# Importin subunit alpha-9 (IMPA9) in Arabidopsis thaliana

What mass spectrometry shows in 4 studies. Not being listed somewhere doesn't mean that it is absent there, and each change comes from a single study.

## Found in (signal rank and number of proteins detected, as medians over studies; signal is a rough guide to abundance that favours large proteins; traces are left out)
* seed — #3400 of 7800 (1 study)
* whole plant — #5100 of 8400 (2 studies, 4300 to 5900)

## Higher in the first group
* Cvi-0 vs Col-0, imbibed seeds, polysomal fraction — seeds of Arabidopsis thaliana accession Cvi-0 vs seeds of Arabidopsis thaliana accession Col-0 — 2.1× (n=3)

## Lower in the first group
* carbon starvation vs control with carbon — Arabidopsis thaliana Col-0 plants — 2.8× (n=4)
* nitrogen starvation vs control with nitrogen, in atg5 knockout — Arabidopsis thaliana plants — 1.8× (n=4)
* nitrogen starvation vs control with nitrogen, in atg7 knockout — Arabidopsis thaliana plants — 1.8× (n=4)